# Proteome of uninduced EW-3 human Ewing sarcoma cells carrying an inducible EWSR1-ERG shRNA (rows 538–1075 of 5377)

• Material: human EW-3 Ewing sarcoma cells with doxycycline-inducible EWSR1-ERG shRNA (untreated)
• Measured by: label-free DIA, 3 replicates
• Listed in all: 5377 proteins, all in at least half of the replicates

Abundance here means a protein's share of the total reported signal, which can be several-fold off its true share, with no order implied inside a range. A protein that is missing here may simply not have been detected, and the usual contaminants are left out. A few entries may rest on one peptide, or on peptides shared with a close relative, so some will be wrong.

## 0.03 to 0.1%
• ACAT2
• ACIN1
• ANP32A
• CALU
• CDK1
• CKAP5
• COG6
• COL14A1
• DCTN1
• DDX46
• DNAJA1
• DYNC2H1
• EFNB1
• EIF2S2
• EIF3E
• EIF3G
• ETFA
• FBXO11
• GLOD4
• GSR
• HADH
• HMGB3
• HSPA2
• IMMT
• IPO9
• ITGB1
• LBR
• LRP1
• LRRC59
• LRRK2
• MACROH2A1
• MAP1B
• MIF
• MKI67
• MSH2
• MT-CO2
• MYBBP1A
• NCOR2
• NDUFA12
• NDUFS2
• NNT
• NOP58
• NPEPPS
• NUDT21
• OTUB1
• PAFAH1B3
• PAPSS1
• PDHB
• PGM1
• PPA2
• PREX1
• PSMA4
• PSMA5
• PSMD11
• PSMD8
• RANGAP1
• RBM12
• RCC2
• REM1
• RPL36
• RPRD2
• RPS20
• RSL1D1
• SEPTIN2
• SKP1
• SLC25A3
• SRSF3
• TAGLN2
• TALDO1
• THRAP3
• TMPO
• TSN
• TUBB2B
• UPF1
• URB1
• USO1
• XPO7
• YME1L1

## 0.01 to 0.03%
• ABHD6
• ACAA2
• ACADVL
• ACTL6A
• ACTN1
• ACTR1A
• ADD1
• ADSS2
• AHNAK
• AIFM1
• AIMP1
• AKAP9
• AKR1A1
• AKR1B1
• ALDH16A1
• ALDOC
• ANXA2
• ANXA6
• AP2A2
• AP2M1
• AP3B1
• APEH
• APOE
• APRT
• ARCN1
• ARF4
• ARFGAP2
• ARHGEF1
• ARHGEF2
• ARPC1A
• ARPC3
• ARPC4
• ARPC5
• ARSA
• ASAP2
• ASNS
• ATL3
• ATM
• ATP5F1C
• ATP5PO
• ATP6V1A
• ATP6V1B2
• ATP6V1C1
• ATXN2L
• BAX
• BAZ1B
• BBS9
• BCLAF1
• BLMH
• BOP1
• BSG
• BTF3L4
• BZW1
• C3
• CADM1
• CAMSAP2
• CAPN1
• CAPN2
• CAPZA2
• CBX3
• CBX5
• CCAR1
• CDC37
• CDC42
• CDC5L
• CEP135
• CHD4
• CIRBP
• CNDP2
• CNOT1
• COMT
• COPE
• COPG1
• COPG2
• COPS4
• COX4I1
• CPNE3
• CPSF1
• CPSF6
• CPVL
• CRIP2
• CRKL
• CSK
• CSNK2B
• CTNNA1
• CTNNB1
• CTNND1
• CTSB
• CTTN
• CYB5B
• CYB5R3
• CYC1
• CYCS
• CYRIA
• CYRIB
• DAZAP1
• DBNL
• DBR1
• DCLK1
• DCTN2
• DDR2
• DDX18
• DDX23
• DDX39A
• DDX3X
• DDX42
• DDX47
• DECR1
• DEPDC5
• DHCR24
• DHX16
• DHX30
• DIAPH1
• DLST
• DNAJA2
• DNAJB4
• DNAJC7
• DNAJC9
• DNMBP
• DOCK5
• DOCK8
• DPP3
• DPYSL4
• DSTN
• DYNC1LI1
• DYNLL1
• ECH1
• ECHS1
• ECPAS
• EDC4
• EIF2A
• EIF3F
• EIF3H
• EIF3I
• EIF3J
• EIF3L
• EIF3M
• EIF4A2
• EIF4B
• EIF4H
• EIF6
• ELP1
• ELP3
• EMC1
• EML4
• ENPEP
• ERAL1
• ESD
• ETFB
• EWSR1
• FARSA
• FARSB
• FAU
• FCF1
• FDFT1
• FEN1
• FERMT2
• FKBP3
• FLII
• FNBP1
• FUBP3
• FXR1
• G3BP2
• GAA
• GALNT2
• GATAD2B
• GBF1
• GEMIN5
• GET3
• GKAP1
• GLRX3
• GLS
• GNA13
• GNAI2
• GOT1
• GPS1
• GRSF1
• GSPT1
• GSTM3
• GTPBP4
• H3C1
• H3C15
• HARS1
• HAT1
• HCFC1
• HDAC2
• HERC4
• HK1
• HMGB1
• HNRNPAB
• HNRNPH2
• HNRNPH3
• HP1BP3
• HSD17B4
• HSP90AA4P
• HSPE1
• IFI16
• IPO4
• IQGAP2
• KDM1A
• KDSR
• KPNA4
• KTN1
• LANCL1
• LASP1
• LETM1
• LMAN2
• LRRC47
• LUC7L2
• MACF1
• MACROH2A2
• MAN2C1
• MAP1A
• MAPK1
• MAPT
• MBD3
• MDN1
• ME2
• MINPP1
• MMS22L
• MRPL45
• MSH6
• MTA2
• MTAP
• MTREX
• MYEF2
• MYO1C
• MYOM2
• NAA15
• NAE1
• NANS
• NAP1L4
• NAT10
• NCAPD2
• NCBP1
• NCF2
• NCKAP1
• NDUFA9
• NDUFS3
• NDUFV1
• NEDD4L
• NIPSNAP1
• NIT2
• NME1
• NOLC1
• NPLOC4
• NSF
• NUB1
• NUCKS1
• NUDCD1
• NUDT5
• NUP133
• NUP155
• NUP205
• NUP50
• NUP62
• NUP93
• OGA
• OTUD4
• OXCT1
• PAFAH1B1
• PAFAH1B2
• PAK2
• PARD3
• PCDHGC4
• PCM1
• PDCD11
• PDHA1
• PELP1
• PFAS
• PFKM
• PFN2
• PGAM4
• PGAM5
• PGRMC1
• PITPNB
• PKP4
• PLAA
• PLCG1
• PLD3
• PLEC
• PLS3
• PMVK
• PNP
• POLR2B
• POR
• PPHLN1
• PPIB
• PPIP5K2
• PPM1G
• PPP2R2A
• PPP5C
• PRDX4
• PRDX5
• PRPF6
• PRRC2C
• PSIP1
• PSMA3
• PSMA7
• PSMB2
• PSMB3
• PSMB5
• PSMD12
• PSMD13
• PSMD14
• PSMD4
• PSMD6
• PSME1
• PSME2
• PSME3
• PSPC1
• PTMS
• PTPN12
• PYCR3
• PYGB
• RAB10
• RAB14
• RAB2A
• RAB35
• RAB5C
• RAD50
• RALGPS2
• RALY
• RBBP7
• RBM14
• RBM25
• RBM39
• RBM8A
• RCC1
• RDH11
• RIPOR1
• RNPS1
• RO60
• RPA1
• RPAP3
• RPL21
• RPL24
• RPL28
• RPL29
• RPL32
• RPL35
• RPL35A
• RPL38
• RPLP0
• RPLP2
• RPS24
• RRM2
• RRP12
• RTRAF
• SAC3D1
• SACS
• SAFB
• SAMD9
• SAR1A
• SARS1
• SART3
• SCAMP3
• SDCBP
• SEC13
• SEC22B
• SEC24C
• SEL1L
• SEPTIN11
• SERPINH1
• SETD2
• SF3A3
• SF3B4
• SFXN1
• SLC25A4
• SLC25A5
• SLC7A5
• SLK
• SMAP
• SMARCA5
• SMARCC1
• SMC2
• SMC4
• SMU1
• SNRNP40
• SNRPA
• SNRPA1
• SNRPD1
• SNX18
• SORT1
• SPTBN2
• SRCAP
• SRM
• SRP14
• SRP54
• SRSF2
• SRSF6
• SSR1
• STAT1
• STAT3
• STAU1
• STT3A
• STT3B
• SUB1
• SUGT1
• SUPT5H
• SURF4
• SYMPK
• SYNE1
• TAF15
• TARS1
• TBCB
• TBCD
• TCF25
• TCOF1
• TFG
• TFRC
• THOP1
• TNC
• TNKS1BP1
• TNPO3
• TOMM22
• TOMM40
• TOMM70
• TOP1
• TOP2A
• TOP2B
• TP53BP1
• TPD52
• TPM4
• TRA2B
• TRAPPC12
• TRIO
• TRIP12
• TRIP6
• TTLL12
• TTN
• TUBA8
• TUBAL3
• TWF2
• TXN
• TXNL1
• U2SURP
• UBA6
• UBAP2L
• UBE2I
• UBE2K
• UBE2N
• UBTF
• UBXN1
• UCHL5
• UHRF1
• UMPS
• VASP
• VBP1
• VPS26A
• VPS29
• WDR77
• XPO5
• XPOT
• XRN2
• ZC3H15
• ZFR
• ZFYVE19
• ZMYND8
• ZYX